Title: Sus scrofa SYNC – Syncoilin isoform 1

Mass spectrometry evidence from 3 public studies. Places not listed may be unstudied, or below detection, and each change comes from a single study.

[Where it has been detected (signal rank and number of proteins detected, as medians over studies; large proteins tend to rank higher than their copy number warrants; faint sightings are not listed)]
fermented sausage (Sus scrofa with Lactococcus lactis); rank 890 of 1900 (1 study)
skeletal muscle; rank 1100 of 3000 (1 study)
longissimus dorsi muscle; rank 2200 of 5100 (1 study)